RH72958p (Dmel\CG2076) in Drosophila melanogaster

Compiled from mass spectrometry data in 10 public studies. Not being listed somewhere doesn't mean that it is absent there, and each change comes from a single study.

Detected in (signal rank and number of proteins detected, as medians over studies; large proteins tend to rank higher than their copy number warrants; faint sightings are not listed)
• head — rank 2200 of 5800 (2 studies, 1100 to 3300)
• prepupa — rank 3300 of 6900 (1 study)
• larva — rank 2900 of 5100 (2 studies, 2300 to 3500)
• testis — rank 3700 of 5700 (1 study)

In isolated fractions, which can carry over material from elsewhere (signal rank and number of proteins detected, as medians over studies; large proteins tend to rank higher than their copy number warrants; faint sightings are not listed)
• Kc167 cells, nucleus — rank 130 of 3600 (1 study)

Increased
• fat body of third instar Drosophila melanogaster larvae | POLγ exonuclease-deficient mtDNA mutator vs tamas wild-type control | 3x (n=4)
• whole third instar Drosophila melanogaster larvae | POLγ exonuclease-deficient mtDNA mutator vs tamas wild-type control | 2.2x (n=4)
• Drosophila melanogaster prepupae | Lsp2 knockdown vs control | 1.6x (n=6)
• wing imaginal discs of third-instar larvae of Drosophila melanogaster | RpS3 heterozygous mutant vs wild type | 2.4x (n=3)

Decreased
• dissected guts of adult male Drosophila melanogaster | P. entomophila infection (16 h) vs uninfected | 1.6x (n=5)
• dissected guts of adult female Drosophila melanogaster | P. entomophila infection (16 h) vs uninfected | 1.8x (n=5)
• wing imaginal discs of third-instar larvae of Drosophila melanogaster | additional heterozygous Xrp1 M2-73 mutation vs RpS3 heterozygous mutant alone | 2x (n=3)

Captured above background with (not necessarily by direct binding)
• anti-FLAG pull-downs from Drosophila melanogaster OSCs expressing Shu-FLAG vs anti-FLAG pull-downs from Drosophila melanogaster OSCs expressing luciferase-FLAG | Shu-FLAG pull-down vs luciferase-FLAG pull-down | 2.1x (n=3)

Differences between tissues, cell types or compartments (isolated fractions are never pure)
• Drosophila melanogaster | jump muscle vs flight muscle | 4.8x lower (n=2)